**BP1127, Cell division protein ZapE in Bordetella pertussis**

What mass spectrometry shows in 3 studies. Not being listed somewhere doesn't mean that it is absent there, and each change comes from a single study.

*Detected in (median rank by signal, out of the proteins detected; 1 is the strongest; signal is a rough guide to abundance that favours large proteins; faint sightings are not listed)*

• cultured cells [no. 940 of 1900 (2 studies, 800 to 1100)]

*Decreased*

• Bordetella pertussis Tohama I cultured in Steiner-Scholte medium | hfq deletion vs wild type, both in iron-depleted medium | quantified only in WT iron-depleted (n=4)
• Bordetella pertussis Tohama I cultured in Steiner-Scholte medium | iron-depleted vs iron-replete medium, hfq mutant | quantified only in hfq mutant iron-replete (n=4)